== ARF3 ADP-ribosylation factor 3 in Homo sapiens (entries 1 to 154 of 309) ==

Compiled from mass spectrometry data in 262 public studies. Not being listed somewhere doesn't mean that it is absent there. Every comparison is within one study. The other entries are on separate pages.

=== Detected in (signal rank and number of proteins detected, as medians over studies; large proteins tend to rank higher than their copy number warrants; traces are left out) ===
• trophectoderm-like cells — no. 100 of 8600 (1 study)
• pluripotent stem cells — no. 88 of 5600 (1 study)
• lymphoma cell lines — no. 130 of 9100 (1 study)
• melanoma — no. 120 of 7300 (1 study)
• SW1463 cells — no. 140 of 8600 (1 study)
• AGS cells — no. 110 of 5300 (3 studies, 94 to 120)
• pancreatic cancer cell lines — no. 110 of 3500 (1 study)
• BJ fibroblasts — no. 92 of 2500 (1 study)
• hESC-derived organoids — no. 160 of 7200 (1 study)
• CA1 region of hippocampus — no. 140 of 5300 (1 study)
• EA.hy926 cells — no. 180 of 7900 (2 studies, 140 to 220)
• hCMEC/D3 cells — no. 120 of 3200 (1 study)
• HT-29 cells — no. 190 of 8300 (4 studies, 46 to 290)
• blood platelets — no. 130 of 3000 (2 studies, 100 to 150)
• entorhinal cortex — no. 160 of 4800 (1 study)
• LGG275 astrocytoma cells — no. 200 of 5300 (1 study)
• induced neurons — no. 260 of 7800 (2 studies, 190 to 320)
• umbilical vein endothelial cells — no. 230 of 5900 (2 studies, 81 to 380)
• honeycomb cyst airway — no. 180 of 3500 (1 study)
• Huh1 cells — no. 230 of 5900 (2 studies, 180 to 280)
• retina — no. 150 of 2100 (1 study)
• kidney — no. 160 of 2500 (3 studies, 43 to 170)
• MEL202 R625G-DEG cells — no. 290 of 7900 (1 study)
• Ewing sarcoma xenograft tumors (Homo sapiens with Mus musculus) — no. 260 of 5600 (1 study)
• A375R cells — no. 260 of 5600 (1 study)
• Caco-2 cells — no. 240 of 4500 (3 studies, 170 to 470)
• MCF7-TR cells — no. 220 of 3100 (1 study)
• medulloblastoma — no. 340 of 7200 (1 study)
• nasal epithelium ALI culture — no. 270 of 4300 (1 study)
• SK-MEL-28 cells — no. 440 of 11000 (1 study)
• adipose tissue mast cells — no. 230 of 3000 (1 study)
• epithelium overlying fibroblastic foci — no. 220 of 2500 (1 study)
• A549 cells — no. 370 of 7100 (12 studies, middle half 150 to 790)
• endometrium — no. 280 of 4000 (1 study)
• nasal epithelium ALI culture (Homo sapiens with Severe acute respiratory syndrome coronavirus 2) — no. 290 of 4300 (1 study)
• temporal lobe — no. 280 of 3800 (1 study)
• brain — no. 300 of 4300 (2 studies, 160 to 450)
• THP-1 cells (Homo sapiens with Mycobacterium marinum) — no. 260 of 3100 (1 study)
• mitral valve — no. 260 of 3000 (1 study)
• tonsil — no. 230 of 2200 (1 study)
• small airway — no. 250 of 2600 (1 study)
• fibroblastic foci — no. 260 of 2700 (1 study)
• differentiated neural progenitor cells — no. 390 of 5900 (1 study)
• kidney tubular epithelial cells — no. 490 of 9200 (1 study)
• infrarenal aorta — no. 250 of 2300 (1 study)
• white matter — no. 180 of 1300 (2 studies, 140 to 230)
• thyroid — no. 240 of 2200 (1 study)
• HepG2 cells — no. 420 of 6300 (8 studies, middle half 170 to 1000)
• tear fluid — no. 290 of 3000 (3 studies, 280 to 490)
• skin mast cells — no. 290 of 2900 (1 study)
• RPE1 cells — no. 330 of 3500 (2 studies, 120 to 540)
• NB1 cells — no. 510 of 8300 (2 studies, 61 to 970)
• HaCaT cells — no. 430 of 5800 (3 studies, 65 to 3700)
• SiHa cells — no. 220 of 1400 (1 study)
• EBC-1 cells — no. 490 of 7100 (1 study)
• 786-O cells — no. 240 of 1600 (1 study)
• bile duct — no. 310 of 2800 (2 studies, 180 to 440)
• frontal cortex — no. 350 of 3500 (2 studies, 230 to 480)
• exocrine pancreas parenchyma — no. 300 of 2500 (1 study)
• oral squamous cell carcinoma — no. 410 of 4600 (1 study)
• HPAF-II cells — no. 420 of 4900 (1 study)
• H226 cells — no. 350 of 3100 (1 study)
• C-33 A cells — no. 230 of 1400 (1 study)
• alveoli — no. 240 of 1400 (1 study)
• OE33 cells — no. 470 of 5500 (1 study)
• WI-38 cells — no. 320 of 2500 (1 study)
• mural thrombus — no. 270 of 1700 (1 study)
• chronic lymphocytic leukemia cells — no. 360 of 3000 (1 study)
• ovarian carcinoma — no. 440 of 4400 (1 study)
• BT-474 cells — no. 510 of 5600 (3 studies, 140 to 1800)
• iPS cells — no. 520 of 5800 (2 studies, 110 to 930)
• cerebellum — no. 410 of 3600 (2 studies, 270 to 550)
• ovary — no. 420 of 3600 (2 studies, 380 to 470)
• stratum corneum — no. 420 of 3500 (1 study)
• medulla oblongata — no. 390 of 2900 (1 study)
• parietal cortex — no. 440 of 3700 (1 study)
• kidney organoids — no. 430 of 3500 (1 study)
• adrenal gland — no. 440 of 3600 (1 study)
• pancreatic islets — no. 510 of 4700 (1 study)
• A673 cells — no. 600 of 6300 (1 study)
• uterine fluid — no. 370 of 2400 (1 study)
• prefrontal cortex — no. 310 of 1600 (3 studies, 210 to 340)
• vertebral bone — no. 150 of 360 (1 study)
• Capan-2 cells — no. 550 of 4900 (1 study)
• MIA PaCa-2 cells — no. 580 of 5500 (4 studies, 280 to 1500)
• HFFF-TERT fibroblasts (Homo sapiens with human cytomegalovirus) — no. 600 of 5800 (1 study)
• prostate — no. 400 of 2500 (1 study)
• lung microvascular endothelial cells — no. 540 of 4600 (1 study)
• tumor interstitial fluid — no. 380 of 2200 (1 study)
• placenta — no. 400 of 2500 (1 study)
• HPNE cells — no. 580 of 4900 (1 study)
• BT-20 cells — no. 740 of 8100 (1 study)
• colorectal cancer organoids — no. 570 of 4600 (2 studies, 47 to 1100)
• neuroblastoma cells — no. 250 of 800 (1 study)
• Burkitt lymphoma tumor — no. 620 of 4900 (1 study)
• DAOY cells — no. 750 of 7000 (1 study)
• bronchial epithelial cells — no. 540 of 3700 (1 study)
• Caki-1 cells — no. 420 of 2200 (1 study)
• Kasumi-1 cells — no. 550 of 3600 (2 studies, 470 to 620)
• medulla-derived Silk-Ovarioids — no. 220 of 580 (1 study)
• motor cortex — no. 510 of 3000 (1 study)
• MV4-11 cells — no. 730 of 6000 (2 studies, 220 to 1200)
• OCI-AML3 cells — no. 520 of 2900 (1 study)
• KBM-7 cells — no. 850 of 7500 (1 study)
• pancreatic stroma — no. 450 of 2000 (1 study)
• urothelial tumor cells — no. 620 of 3700 (1 study)
• OSU-CLL cells — no. 300 of 840 (1 study)
• iPSC-derived podocytes — no. 600 of 3400 (1 study)
• meibomian gland carcinoma cells — no. 630 of 3800 (1 study)
• anus — no. 530 of 2600 (1 study)
• craniopharyngioma — no. 780 of 5300 (1 study)
• pancreatic cancer cells — no. 780 of 5100 (2 studies, 97 to 1500)
• Ishikawa cells — no. 910 of 6800 (1 study)
• tumor pericytes — no. 830 of 5600 (1 study)
• cortex-derived Silk-Ovarioids — no. 270 of 580 (1 study)
• MOLT-4 cells — no. 810 of 5000 (1 study)
• urothelial tumoroids — no. 730 of 3800 (1 study)
• BT-549 cells — no. 930 of 6100 (2 studies, 460 to 1400)
• dermal microvascular endothelial cells — no. 990 of 6700 (2 studies, 190 to 1800)
• CD4+CCR6+ T cells — no. 860 of 5000 (1 study)
• OMM2.3 cells — no. 720 of 3300 (1 study)
• LS180 cells — no. 1300 of 11000 (1 study)
• uterosacral ligament — no. 380 of 870 (1 study)
• red blood cells — no. 280 of 470 (2 studies, 260 to 290)
• bone marrow plasma cells — no. 920 of 4900 (2 studies, 780 to 1100)
• pancreatic neuroendocrine neoplasm — no. 1100 of 7000 (1 study)
• iPSC-derived cortical neurons — no. 900 of 4600 (1 study)
• seminal vesicle — no. 580 of 1800 (1 study)
• LNCaP-abl cells — no. 600 of 1900 (1 study)
• dental pulp stem cells — no. 920 of 4400 (1 study)
• UM-UC-3 cells — no. 1000 of 5200 (1 study)
• brainstem organoids — no. 770 of 3000 (1 study)
• occipital cortex — no. 900 of 3800 (1 study)
• U1 cells (Homo sapiens with Human immunodeficiency virus 1) — no. 1200 of 6400 (1 study)
• hippocampus — no. 970 of 4200 (3 studies, 140 to 2300)
• ACH-3P cells — no. 770 of 2600 (1 study)
• midbrain organoids — no. 1200 of 6300 (1 study)
• vertebral bone marrow — no. 420 of 760 (1 study)
• appendix — no. 690 of 2000 (1 study)
• Hs 578T cells — no. 1200 of 5800 (1 study)
• N/TERT-1 keratinocytes — no. 1300 of 6900 (1 study)
• right atrium — no. 1200 of 5300 (1 study)
• renal proximal tubular epithelial cells (Homo sapiens with BK polyomavirus) — no. 1400 of 7500 (1 study)
• renal proximal tubular epithelial cells — no. 1400 of 7500 (1 study)
• urothelial cells (Homo sapiens with BK polyomavirus) — no. 1400 of 7500 (1 study)
• skin — no. 980 of 3400 (3 studies, 950 to 1900)
• A549 cells (Homo sapiens with Simian adenovirus Y25 with Severe acute respiratory syndrome coronavirus 2) — no. 1300 of 6400 (1 study)
• dorsolateral prefrontal cortex — no. 910 of 2800 (1 study)
• U937 cells — no. 1200 of 4700 (2 studies)
• lymph node perfusate — no. 660 of 1500 (1 study)
• urothelial cells — no. 1500 of 7500 (1 study)
• differentiated neurons — no. 980 of 3200 (1 study)
• MDA-MB-468 cells — no. 1600 of 8200 (2 studies, 550 to 2600)
• endothelial cells — no. 540 of 1000 (1 study)